Very long-chain specific acyl-CoA dehydrogenase, mitochondrial (Acadvl) in Mus musculus (entries 1 to 267 of 534)

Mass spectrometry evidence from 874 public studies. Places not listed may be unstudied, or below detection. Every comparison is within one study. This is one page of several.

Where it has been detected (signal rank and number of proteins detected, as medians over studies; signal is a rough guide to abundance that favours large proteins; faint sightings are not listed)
  heart infarct border zone [no. 20 of 2900 (1 study)]
  brown adipose tissue [no. 32 of 3800 (12 studies, middle half 17 to 40)]
  right ventricle [no. 58 of 4800 (4 studies, 29 to 87)]
  diaphragm [no. 69 of 6100 (1 study)]
  heart left ventricle [no. 46 of 2500 (8 studies, middle half 35 to 58)]
  adipose tissue [no. 73 of 6500 (1 study)]
  left atrium [no. 68 of 5300 (2 studies, 46 to 89)]
  cardiomyocytes [no. 38 of 1600 (4 studies, 23 to 84)]
  left ventricle [no. 67 of 4600 (7 studies, 35 to 100)]
  right atrium [no. 74 of 5500 (2 studies, 63 to 86)]
  heart [no. 60 of 3300 (40 studies, middle half 36 to 87)]
  colon epithelium (Mus musculus with Citrobacter rodentium) [no. 97 of 6300 (1 study)]
  muscle [no. 91 of 3500 (3 studies, 76 to 100)]
  gastric epithelial cells [no. 110 of 4400 (1 study)]
  muscle-tendon junction [no. 100 of 3400 (1 study)]
  colon epithelial cells [no. 150 of 4700 (5 studies, 110 to 2700)]
  kidney [no. 150 of 4600 (29 studies, middle half 95 to 220)]
  extensor digitorum longus muscle [no. 140 of 3400 (2 studies, 70 to 210)]
  kidney tubules [no. 190 of 6100 (2 studies, 180 to 190)]
  triceps brachii muscle [no. 110 of 2000 (1 study)]
  soleus muscle [no. 130 of 2700 (9 studies, middle half 77 to 170)]
  kidney (Mus musculus with Mouse kidney parvovirus) [no. 120 of 2100 (1 study)]
  spermatocytes [no. 230 of 7000 (1 study)]
  liver [no. 190 of 4400 (98 studies, middle half 130 to 300)]
  tibialis anterior muscle [no. 130 of 1900 (4 studies, 94 to 200)]
  skeletal muscle [no. 170 of 3200 (17 studies, middle half 85 to 250)]
  subcutaneous adipose tissue [no. 230 of 6200 (2 studies, 220 to 250)]
  proximal colon [no. 230 of 5900 (1 study)]
  thoracic aorta [no. 210 of 4400 (2 studies, 57 to 370)]
  type II pneumocytes [no. 130 of 1600 (1 study)]
  hepatocytes [no. 200 of 3600 (6 studies, 66 to 850)]
  rectus femoris muscle [no. 170 of 2700 (1 study)]
  flexor digitorum brevis muscle [no. 140 of 1700 (1 study)]
  spinal cord stem cell cultures [no. 240 of 4900 (1 study)]
  quadriceps muscle [no. 200 of 3100 (3 studies, 140 to 270)]
  gonadal adipose tissue [no. 280 of 6400 (1 study)]
  mesangial cells [no. 210 of 3500 (1 study)]
  podocytes [no. 270 of 5500 (2 studies, 220 to 320)]
  MIN6 cells [no. 280 of 5600 (2 studies, 100 to 450)]
  skeletal muscle fibers [no. 140 of 1500 (3 studies, 39 to 200)]
  alveolar type 2 cells [no. 230 of 3700 (1 study)]
  gastrocnemius muscle [no. 180 of 2300 (8 studies, middle half 150 to 220)]
  glomerular endothelial cells [no. 240 of 4000 (1 study)]
  submandibular gland [no. 240 of 3900 (1 study)]
  Y1 cells [no. 230 of 3400 (1 study)]
  NCU10K cells [no. 240 of 3600 (1 study)]
  heart endothelial cells [no. 110 of 820 (1 study)]
  subcutaneous white adipose tissue [no. 310 of 6100 (3 studies, 290 to 550)]
  distal colon [no. 340 of 6000 (1 study)]
  aortic arch [no. 180 of 1700 (3 studies, 84 to 200)]
  KP-1 cells [no. 260 of 3600 (1 study)]
  intestinal epithelial cells [no. 370 of 7300 (1 study)]
  fibroblasts [no. 350 of 6400 (2 studies, 320 to 380)]
  spinal cord neural stem cells [no. 330 of 5400 (1 study)]
  plantaris muscle [no. 80 of 300 (1 study)]
  glomeruli [no. 460 of 9700 (1 study)]
  cortico-hippocampal neurons [no. 290 of 3800 (1 study)]
  small intestine [no. 340 of 5200 (3 studies, 190 to 360)]
  orthotopic ovarian tumor [no. 150 of 930 (1 study)]
  superior mesenteric artery [no. 240 of 2400 (1 study)]
  cortical astrocytes [no. 310 of 3900 (2 studies, 280 to 350)]
  back skin [no. 300 of 3600 (1 study)]
  kidney cortex [no. 210 of 1700 (2 studies, 200 to 220)]
  aorta [no. 270 of 2800 (6 studies, 160 to 590)]
  reprogrammed hepatocytes [no. 330 of 3800 (1 study)]
  visceral adipose tissue [no. 420 of 6300 (2 studies, 360 to 490)]
  primary hepatocytes [no. 380 of 4900 (2 studies, 270 to 480)]
  alveolar macrophages [no. 350 of 4000 (1 study)]
  KPK cells [no. 340 of 3700 (1 study)]
  B16 cells [no. 420 of 5600 (1 study)]
  lung fibroblasts [no. 470 of 7100 (1 study)]
  ear dermis [no. 260 of 2000 (1 study)]
  stomach [no. 520 of 7700 (3 studies, 390 to 700)]
  ovary [no. 490 of 6900 (2 studies, 380 to 600)]
  colon absorptive progenitor cells [no. 240 of 1600 (1 study)]
  ileum [no. 370 of 3800 (2 studies, 300 to 430)]
  epididymal white adipose tissue [no. 410 of 4800 (5 studies, 250 to 700)]
  cecum [no. 390 of 4200 (1 study)]
  lymph node fibroblastic reticular cells [no. 320 of 2800 (1 study)]
  large intestine [no. 530 of 7300 (1 study)]
  brain endothelial cells [no. 340 of 3100 (7 studies, 160 to 770)]
  gonadal white adipocytes [no. 560 of 7600 (1 study)]
  spermatogonia [no. 500 of 5900 (2 studies, 460 to 530)]
  pulmonary artery smooth muscle cells [no. 310 of 2200 (1 study)]
  lymph node T cells [no. 550 of 7000 (1 study)]
  kidney glomerulus [no. 610 of 8800 (1 study)]
  colon enterocytes [no. 260 of 1500 (1 study)]
  small intestine epithelium [no. 440 of 4200 (2 studies, 390 to 490)]
  astrocytes [no. 580 of 6800 (2 studies, 460 to 690)]
  hepatoma cells [no. 650 of 8600 (1 study)]
  back skin dermis [no. 300 of 1900 (1 study)]
  jejunum [no. 470 of 4500 (4 studies, 100 to 690)]
  peritoneal exudate cells [no. 510 of 4700 (1 study)]
  cerebral microvessels [no. 350 of 2300 (1 study)]
  colon crypt stem cells [no. 300 of 1600 (1 study)]
  colon [no. 430 of 3400 (11 studies, middle half 360 to 520)]
  B16-F10 cells [no. 640 of 7400 (1 study)]
  liver-recruited macrophages [no. 510 of 4600 (1 study)]
  skin fibroblasts [no. 550 of 5400 (1 study)]
  dorsal root ganglion macrophages [no. 320 of 1900 (1 study)]
  C2C12 cells [no. 600 of 6100 (2 studies, 490 to 700)]
  intestine [no. 600 of 6000 (4 studies, 180 to 990)]
  EpH4 cells [no. 330 of 1800 (1 study)]
  preCFU-E bone marrow progenitors [no. 510 of 4400 (1 study)]
  mixed forebrain culture [no. 460 of 3300 (1 study)]
  aortic root [no. 400 of 2400 (1 study)]
  carotid artery [no. 140 of 300 (1 study)]
  cortical thymic epithelial cells [no. 440 of 2900 (1 study)]
  mIMCD-3 cells [no. 580 of 5100 (2 studies, 370 to 790)]
  cortical cultures [no. 530 of 4200 (1 study)]
  T cells [no. 580 of 5100 (4 studies, 490 to 2700)]
  skeletal muscle endothelial cells [no. 240 of 810 (1 study)]
  thymus [no. 760 of 7800 (3 studies, 400 to 910)]
  lung [no. 630 of 5400 (20 studies, middle half 400 to 860)]
  colon (Mus musculus with Citrobacter rodentium) [no. 600 of 4700 (1 study)]
  cardiac outflow tract [no. 690 of 6200 (1 study)]
  lung tumor [no. 620 of 5000 (2 studies, 550 to 680)]
  C2C12 myotubes [no. 530 of 3700 (4 studies, 240 to 890)]
  NIH-3T3 cells [no. 600 of 4600 (8 studies, middle half 510 to 850)]
  LM3 cells [no. 670 of 5800 (1 study)]
  testis [no. 620 of 4800 (10 studies, middle half 510 to 790)]
  glomerulus [no. 580 of 4200 (5 studies, 100 to 1100)]
  bEnd.3 cells [no. 650 of 5300 (2 studies, 450 to 860)]
  dorsal root ganglion [no. 790 of 7900 (3 studies, 140 to 880)]
  splenic red pulp macrophages [no. 720 of 6400 (1 study)]
  sperm [no. 590 of 4200 (3 studies, 460 to 820)]
  LLC cells [no. 670 of 5500 (1 study)]
  thalamus [no. 860 of 8800 (1 study)]
  colon secretory progenitor cells [no. 310 of 1100 (1 study)]
  osteoclasts [no. 540 of 3400 (1 study)]
  pancreas [no. 650 of 4800 (4 studies, 290 to 930)]
  cultured microglia [no. 780 of 7000 (1 study)]
  pancreatic islets [no. 710 of 5700 (6 studies, 540 to 1000)]
  iKras PDAC cells [no. 670 of 5100 (1 study)]
  feces (microbial community with Mus musculus) [no. 260 of 750 (1 study)]
  peritoneal macrophages [no. 790 of 6800 (1 study)]
  NSC-34 cells [no. 760 of 6300 (1 study)]
  neuroblastoma tumor [no. 890 of 8200 (2 studies, 740 to 1000)]
  dentate gyrus [no. 680 of 4700 (1 study)]
  CD4+ T cells [no. 770 of 6100 (9 studies, middle half 670 to 1500)]
  suprachiasmatic nucleus [no. 380 of 1500 (1 study)]
  ML-1 cells [no. 840 of 7000 (1 study)]
  preosteoclasts [no. 760 of 5600 (1 study)]
  preMegE bone marrow progenitors [no. 660 of 4200 (1 study)]
  kidney medullary cells [no. 670 of 4200 (1 study)]
  trachea [no. 380 of 1300 (1 study)]
  forebrain [no. 730 of 4700 (2 studies, 350 to 1100)]
  cardiac endothelial cells [no. 490 of 2100 (1 study)]
  hippocampal slice culture [no. 450 of 1800 (1 study)]
  spleen B cells [no. 850 of 5900 (2 studies, 820 to 870)]
  intestinal organoids [no. 750 of 4600 (3 studies, 460 to 1700)]
  hippocampal neurons [no. 960 of 7300 (2 studies, 850 to 1100)]
  paw skin [no. 950 of 6900 (2 studies, 920 to 970)]
  TtT/GF cells [no. 510 of 2000 (1 study)]
  peritoneal mast cells [no. 780 of 4700 (1 study)]
  B cells [no. 910 of 6000 (3 studies, 900 to 950)]
  muscle stem cells [no. 900 of 5900 (2 studies, 360 to 1400)]
  tenocytes [no. 930 of 6200 (1 study)]
  Th17 cells [no. 800 of 4600 (2 studies, 580 to 1000)]
  N9 microglia [no. 960 of 6300 (1 study)]
  pelvis [no. 940 of 6100 (1 study)]
  lineage-negative bone marrow cells [no. 770 of 4000 (1 study)]
  primary myoblasts [no. 860 of 5000 (2 studies, 530 to 1200)]
  activated B cells [no. 1100 of 7800 (2 studies, 1000 to 1200)]
  midbrain [no. 880 of 5100 (1 study)]
  sublingual gland [no. 770 of 3900 (1 study)]
  neural retina [no. 990 of 6200 (2 studies, 790 to 1200)]
  cultured hippocampal neurons [no. 840 of 4400 (1 study)]
  blood myeloid cells [no. 980 of 6000 (1 study)]
  intestinal crypts [no. 780 of 3800 (2 studies, 700 to 850)]
  embryonic fibroblasts [no. 890 of 5000 (25 studies, middle half 670 to 1100)]
  microglia [no. 950 of 5600 (10 studies, middle half 540 to 1100)]
  round spermatids [no. 1000 of 6100 (2 studies, 480 to 1500)]
  nucleus pulposus [no. 840 of 4300 (1 study)]
  cortical cultures (Mus musculus with Human alphaherpesvirus 1) [no. 820 of 4100 (1 study)]
  liver sinusoidal endothelial cells [no. 1000 of 6500 (1 study)]
  MH22a cells [no. 1000 of 6300 (1 study)]
  colon tuft cells [no. 380 of 830 (1 study)]
  Th2 cells [no. 1100 of 7200 (2 studies, 1000 to 1200)]
  tendon [no. 740 of 3000 (2 studies, 130 to 1400)]
  spleen T cells [no. 790 of 3300 (1 study)]
  abscess interface (Mus musculus with Staphylococcus aureus) [no. 640 of 2200 (1 study)]
  pancreatic cancer organoids [no. 980 of 5100 (1 study)]
  pericytes [no. 980 of 5000 (1 study)]
  cortical GFP-negative cells [no. 870 of 3900 (2 studies, 810 to 930)]
  activated splenocytes [no. 990 of 5000 (1 study)]
  Ba/F3 cells [no. 990 of 4900 (3 studies, 950 to 1100)]
  Neuro-2a cells [no. 1200 of 6900 (3 studies, 1000 to 1500)]
  bone marrow [no. 960 of 4400 (4 studies, 390 to 1400)]
  forearm bone [no. 1200 of 6400 (1 study)]
  prefrontal cortex [no. 1100 of 5600 (4 studies, 750 to 1300)]
  lung tumor-derived cells [no. 620 of 1800 (1 study)]
  spleen [no. 1200 of 7000 (10 studies, middle half 820 to 1500)]
  lung neutrophils [no. 920 of 4000 (2 studies, 480 to 1400)]
  immortalized macrophages [no. 860 of 3400 (2 studies, 540 to 1200)]
  naive CD8+ T cells [no. 1000 of 4700 (2 studies, 940 to 1100)]
  MEF cells [no. 1100 of 5100 (1 study)]
  prostate [no. 820 of 3100 (2 studies, 560 to 1100)]
  Hoxb8-derived macrophages [no. 1100 of 5100 (2 studies)]
  AML12 cells [no. 950 of 4100 (3 studies, 380 to 1000)]
  naive CD4+ T cells [no. 880 of 3500 (4 studies, 300 to 2000)]
  T-cell blasts [no. 970 of 4100 (1 study)]
  lung endothelial cells [no. 450 of 900 (1 study)]
  forepaw [no. 900 of 3500 (1 study)]
  granulosa cells [no. 870 of 3200 (1 study)]
  kidney abscess (Mus musculus with Staphylococcus aureus) [no. 700 of 2100 (1 study)]
  embryonic heart ventricle [no. 340 of 500 (1 study)]
  Pfa1 cells [no. 980 of 4100 (1 study)]
  3T3-L1 adipocytes [no. 840 of 3000 (1 study)]
  CLU177 cells [no. 1000 of 4100 (1 study)]
  cytotoxic T cells [no. 1300 of 6600 (5 studies, 630 to 1600)]
  blood basophils [no. 950 of 3700 (1 study)]
  calvarial osteoblasts [no. 1100 of 4800 (1 study)]
  intestinal smooth muscle [no. 490 of 960 (1 study)]
  spinal cord macrophages [no. 1500 of 8400 (1 study)]
  liver endothelial cells [no. 1000 of 4100 (1 study)]
  sciatic nerve [no. 1300 of 6400 (5 studies, 560 to 1400)]
  natural killer cells [no. 1100 of 4600 (2 studies, 600 to 1600)]
  retina [no. 990 of 3800 (12 studies, middle half 710 to 1200)]
  AML cells [no. 1200 of 5600 (1 study)]
  intestinal villus [no. 520 of 1000 (1 study)]
  circle of Willis [no. 1000 of 4000 (1 study)]
  CD8+ T cells [no. 1300 of 6500 (15 studies, middle half 910 to 1500)]
  femur [no. 1300 of 6200 (1 study)]
  bone marrow-derived dendritic cells (Mus musculus with Murine coronavirus) [no. 860 of 2600 (1 study)]
  skin [no. 880 of 2600 (4 studies, 560 to 1000)]
  pancreatic cancer cells [no. 1400 of 7100 (1 study)]
  MPC3 cells [no. 880 of 2500 (1 study)]
  gastruloids [no. 1300 of 5000 (1 study)]
  spinal cord [no. 1000 of 3300 (5 studies, 630 to 1100)]
  embryo head [no. 1500 of 7400 (1 study)]
  RAW264.7 cells [no. 1300 of 5100 (4 studies, 750 to 1600)]
  calvaria [no. 1300 of 4600 (1 study)]
  MutuDC cells [no. 1500 of 6400 (1 study)]
  GT1-7 cells [no. 1100 of 3700 (1 study)]
  C2C12 myoblasts [no. 780 of 1700 (1 study)]
  bone marrow-derived dendritic cells [no. 1000 of 2900 (2 studies, 760 to 1300)]
  bone marrow-derived macrophages [no. 1200 of 4300 (12 studies, middle half 930 to 1300)]
  mammary xenograft tumor (Homo sapiens with Mus musculus) [no. 1700 of 8100 (1 study)]
  bone marrow pro/pre-B cells [no. 1200 of 4200 (1 study)]
  brain [no. 1400 of 5000 (40 studies, middle half 1000 to 1600)]
  hypothalamus [no. 1500 of 6000 (7 studies, 1100 to 2200)]
  leukemia stem cells [no. 1500 of 6100 (2 studies)]
  blastocyst [no. 1300 of 4300 (4 studies, 920 to 2600)]
  lacrimal gland [no. 740 of 1500 (1 study)]
  brainstem [no. 1100 of 3300 (1 study)]
  IMG microglial cells [no. 1700 of 7700 (2 studies, 1600 to 1900)]
  small mesenteric artery [no. 640 of 1100 (1 study)]
  cerebral cortex [no. 1400 of 4800 (14 studies, middle half 1000 to 1700)]
  gonadal white adipose tissue [no. 640 of 1000 (1 study)]
  cerebellum [no. 1300 of 4500 (10 studies, middle half 1100 to 1400)]
  blood progenitor cells [no. 1800 of 8300 (1 study)]
  nucleus accumbens [no. 1200 of 3400 (2 studies, 970 to 1400)]
  middle cerebral artery [no. 660 of 1100 (1 study)]
  marginal zone B cells [no. 1400 of 4900 (1 study)]
  splenic marginal zone B cells [no. 1400 of 4900 (1 study)]
  splenic CD4+ T cells [no. 830 of 1700 (1 study)]
  colonic mucus [no. 790 of 1500 (1 study)]
  hippocampus [no. 1300 of 4300 (41 studies, middle half 1100 to 1600)]
  Purkinje cells [no. 1100 of 2600 (1 study)]
  Paneth cells [no. 1400 of 4600 (1 study)]
  J774A.1 cells [no. 1600 of 5900 (1 study)]
  ventral tegmental area [no. 1200 of 3200 (1 study)]
  cochlea [no. 750 of 1300 (1 study)]
  neural stem cells [no. 1300 of 3700 (4 studies, 230 to 5000)]
  ileum (Mus musculus with Schistosoma mansoni) [no. 700 of 1100 (1 study)]
  immortalized bone marrow-derived macrophages [no. 1600 of 5100 (3 studies, 980 to 2200)]